Title: [Histone H3]-trimethyl-L-lysine(9) demethylase (KDM4A) in Gallus gallus [E1C6D5]

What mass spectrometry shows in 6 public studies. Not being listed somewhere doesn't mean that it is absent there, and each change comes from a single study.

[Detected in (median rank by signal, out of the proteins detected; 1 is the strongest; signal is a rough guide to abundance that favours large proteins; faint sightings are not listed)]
midbrain	no. 2300 of 5800 (1 study)
DT40 cells	no. 2800 of 6100 (1 study)
bursa of Fabricius (Gallus gallus with Reticuloendotheliosis virus)	no. 2800 of 5600 (1 study)
chondrogenic micromass culture	no. 2900 of 5900 (1 study)

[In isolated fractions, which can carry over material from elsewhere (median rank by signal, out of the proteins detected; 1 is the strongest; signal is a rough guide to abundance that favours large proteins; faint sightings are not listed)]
DT40 cells, chromatin	no. 1500 of 5700 (1 study)

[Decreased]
day 15 vs day 1 of chondrogenic culture [chondrogenic micromass cultures from chicken embryonic limb bud chondroprogenitor cells]: 2.6× (n=3)

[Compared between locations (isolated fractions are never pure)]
migrasomes (collagen) vs cell body [Gallus gallus embryo cells]: 1.8× lower (n=3)
migrasomes (trypsin) vs cell body [Gallus gallus embryo cells]: 1.6× lower (n=2)